Escherichia coli Sigma-E factor regulatory protein RseB (rseB)

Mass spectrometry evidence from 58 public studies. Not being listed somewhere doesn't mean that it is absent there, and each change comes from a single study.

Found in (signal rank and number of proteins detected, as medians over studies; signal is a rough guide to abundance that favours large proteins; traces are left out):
cultured cells  #890 of 1900 (49 studies, middle half 720 to 1000)
cultured cells (Escherichia coli with Escherichia virus T7)  #1200 of 2700 (1 study)
cultured cells (Escherichia coli with Escherichia phage hildybeyeler)  #1100 of 2400 (1 study)
biofilm  #1100 of 2100 (2 studies, 1000 to 1200)
cultured cells (Escherichia coli with Piromyces finnis)  #980 of 1600 (1 study)

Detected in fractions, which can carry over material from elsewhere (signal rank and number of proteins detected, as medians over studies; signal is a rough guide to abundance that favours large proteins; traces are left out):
cultured cells, insoluble fraction  #490 of 2100 (1 study)
cultured cells, membrane vesicles, gradient fraction 4  #490 of 2000 (1 study)
cultured cells, membrane vesicles, gradient fraction 5  #510 of 2000 (1 study)
cultured cells, membrane vesicles, gradient fraction 6  #590 of 2000 (1 study)

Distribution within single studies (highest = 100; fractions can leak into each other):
fractions of cultured cells: membrane vesicles, gradient fraction 4 100, membrane vesicles, gradient fraction 5 87, membrane vesicles, gradient fraction 3 79, membrane vesicles, gradient fraction 6 70, down to membrane vesicles 46
fractions of cultured cells: Tris/Triton X-100-soluble fraction 100, Tris-soluble fraction 8

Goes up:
L31 deletion vs wild type [Escherichia coli K-12 MG1655 cells]: 1.7x (n=3)
CP4-57 prophage deletion vs wild type, both with pMW118 vector [Escherichia coli BW25113 cultures carrying the pMW118 vector]: 1.8x (n=3)
ssrA deletion vs wild type, both with pMW118 vector [Escherichia coli BW25113 cultures carrying the pMW118 vector]: 1.8x (n=3)
ssrA deletion vs wild type, mid-log in LB [Escherichia coli MG1655 cultures]: 1.5x (n=3)
miaA deletion vs wild type [extraintestinal pathogenic Escherichia coli strain UTI89 grown in LB to mid-log phase]: 1.5x (n=3)
hfq deletion vs wild type [Escherichia coli K-12 MG1655 cells grown in Gutnick minimal medium and nitrogen-starved for 24 h]: 2.3x (n=3)
Resc4 expression vs natural metC expression [soluble fraction of E. coli delta metC cells grown in minimal medium to stationary phase]: 2x (n=3)
tsp deletion vs wild type [Escherichia coli K-12 MG1655 cells in late stationary phase LB culture]: 1.6x (n=3)

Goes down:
periplasmic hGH production (OmpA signal peptide) vs empty vector [Escherichia coli W3110 Δrha cells carrying a rhamnose-inducible expression vector, grown in LB]: 2.1x (n=3)
aerobic vs anaerobic growth, wild type [Escherichia coli K-12 MG1655 cells grown in MOPS glucose minimal medium]: 1.7x (n=3)
evolved K4Me1 vs K4e parental strain, during mevalonate production [engineered formatotrophic Escherichia coli K4 strains carrying the mevalonate pathway plasmid]: 2x (n=4)
evolved K4Me2 vs K4e parental strain, during mevalonate production [engineered formatotrophic Escherichia coli K4 strains carrying the mevalonate pathway plasmid]: 3.4x (n=4)
tolC ybjP double deletion vs wild type, stationary phase [Escherichia coli BW25113 cells grown in Mueller Hinton broth, stationary phase]: 1.8x (n=3)

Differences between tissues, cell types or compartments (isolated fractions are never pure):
Tris/Triton X-100-soluble fraction vs Tris-soluble fraction [Escherichia coli K-12 MG1655 cells grown in LB to early stationary phase]: 19x higher (n=3)